**C4B63_40g25 – Putative Biotin--acetyl-CoA-carboxylase ligase in Trypanosoma cruzi [A0A2V2V6I0]**

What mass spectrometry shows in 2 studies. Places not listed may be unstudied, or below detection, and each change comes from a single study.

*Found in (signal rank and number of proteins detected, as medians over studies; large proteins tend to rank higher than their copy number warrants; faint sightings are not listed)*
  cultured cells (Trypanosoma cruzi with Rattus norvegicus)  rank 140 of 3100 (1 study)
  cultured cells  rank 530 of 3200 (1 study)

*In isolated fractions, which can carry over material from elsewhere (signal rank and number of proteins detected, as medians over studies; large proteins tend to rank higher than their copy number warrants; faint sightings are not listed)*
  cultured cells, soluble fraction  rank 490 of 2000 (1 study)

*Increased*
  Trypanosoma cruzi Sylvio X10 amastigotes purified from infected H9-C2 cardiomyocyte cultures vs Trypanosoma cruzi Sylvio X10 epimastigotes from axenic culture; amastigotes vs epimastigotes: 2.8× (n=4)
  Trypanosoma cruzi Sylvio X10 cell culture-derived trypomastigotes from infected H9-C2 cardiomyocyte cultures vs Trypanosoma cruzi Sylvio X10 epimastigotes from axenic culture; cell-derived trypomastigotes vs epimastigotes: 1.6× (n=4)